## RPL28 (Large ribosomal subunit protein eL28), Bos taurus

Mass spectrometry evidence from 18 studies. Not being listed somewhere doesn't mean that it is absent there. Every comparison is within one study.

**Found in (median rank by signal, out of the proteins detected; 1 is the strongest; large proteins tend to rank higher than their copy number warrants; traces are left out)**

• granulosa cells | rank 270 of 4100 (1 study)
• MDBK cells (Bos taurus with Caprine alphaherpesvirus 1) | rank 270 of 3100 (1 study)
• MDBK cells | rank 280 of 3100 (1 study)
• submandibular gland | rank 360 of 3100 (1 study)
• cumulus cells | rank 330 of 2100 (1 study)
• endometrial epithelial cells | rank 310 of 1700 (1 study)
• anterior pituitary | rank 470 of 3800 (1 study)
• blastocyst | rank 420 of 2200 (2 studies, 310 to 530)
• rumen epithelium | rank 850 of 3000 (1 study)
• milk somatic cells | rank 680 of 1500 (1 study)
• 4-6 cell embryo | rank 750 of 1600 (1 study)
• testis | rank 1300 of 4400 (1 study)
• kidney | rank 1500 of 5200 (1 study)
• 8-12 cell embryo | rank 1000 of 1600 (1 study)
• arcuate nucleus | rank 1800 of 4300 (1 study)

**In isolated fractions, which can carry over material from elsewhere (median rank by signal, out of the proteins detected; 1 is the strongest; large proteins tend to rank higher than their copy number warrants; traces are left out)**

• uterine fluid, extracellular vesicles | rank 170 of 1600 (2 studies)

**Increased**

• blastocyst vs 8-12 cell stage, in pools of 4 in vivo-developed embryos from Holstein donor cows: 3.2-fold (n=4)

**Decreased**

• conventional differentiation medium vs undifferentiated myoblasts in myoblast medium, in primary bovine myoblast lines derived from skeletal muscle and expanded in culture: 1.6-fold (n=2)

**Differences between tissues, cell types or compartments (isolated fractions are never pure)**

• outer cortex region 1 vs outer cortex region 2, in insoluble fraction of lens cortex fiber cells from bovine lenses: 2.6-fold higher (n=4)